## LOC123444155, Predicted protein, Hordeum vulgare

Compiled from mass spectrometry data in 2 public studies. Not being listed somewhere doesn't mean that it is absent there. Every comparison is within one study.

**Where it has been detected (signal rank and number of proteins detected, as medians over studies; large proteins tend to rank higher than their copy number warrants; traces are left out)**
root tip | #480 of 3900 (1 study)
root | #1100 of 1900 (1 study)

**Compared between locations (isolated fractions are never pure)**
shoot vs root, untreated, in Hordeum vulgare: quantified only in root control (n=3)